Early changes in anionic metabolites after methionine removal in met6 yeast (HILIC, negative mode)

Met6 mutant yeast, which lack methionine synthase and need external methionine, were washed and shifted to methionine-free medium. Organic acids, sugar phosphates and nucleotides two hours after the shift were compared with cells at the time of removal. Methionine restriction depletes S-adenosylmethionine, the cell's main methyl donor.

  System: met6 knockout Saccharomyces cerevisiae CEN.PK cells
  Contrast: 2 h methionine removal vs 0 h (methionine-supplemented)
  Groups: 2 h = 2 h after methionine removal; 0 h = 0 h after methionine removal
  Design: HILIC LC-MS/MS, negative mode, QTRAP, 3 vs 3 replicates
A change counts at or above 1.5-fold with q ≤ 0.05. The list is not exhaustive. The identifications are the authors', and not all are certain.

Of 125 compounds tested, 8 were higher and 17 lower in “2 h” than in “0 h”.

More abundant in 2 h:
metabolite	factor
Trehalose	6-fold
ATP	4.9-fold
Homocysteic acid	4.8-fold
Trehalose 6-phosphate	3.7-fold
Indoleacrylic acid	2.8-fold
UTP	2.8-fold
Carbamoyl phosphate	2.7-fold
Pantothenic acid	2.2-fold

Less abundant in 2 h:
molecule	factor
Shikimate 3-phosphate	9.2-fold
Aminoadipic acid	8.1-fold
2-Isopropylmalic acid	5.9-fold
2-Hydroxyglutaric acid	3.4-fold
Carbamoylaspartic acid	3.3-fold
Orotic acid	3.3-fold
Citramalic acid	3.1-fold
Glycerol 3-phosphate	3.1-fold
Glutathione	2.7-fold
Uracil	2.4-fold
2-Oxohexanoic acid	2.4-fold
S-Adenosylhomocysteine	2.3-fold
Pyrophosphate	2.3-fold
6-Phosphogluconic acid	2-fold
Gluconic acid	1.9-fold
Dihydroxyacetone phosphate	1.9-fold
Glyceraldehyde 3-phosphate	1.8-fold

Trehalose and trehalose 6-phosphate rise, consistent with a stress or slowed-growth response. The pyrimidine intermediates carbamoylaspartate and orotate fall while carbamoyl phosphate rises. 2-Isopropylmalate, an early intermediate of leucine synthesis, and aminoadipate, an intermediate of lysine synthesis, both decrease.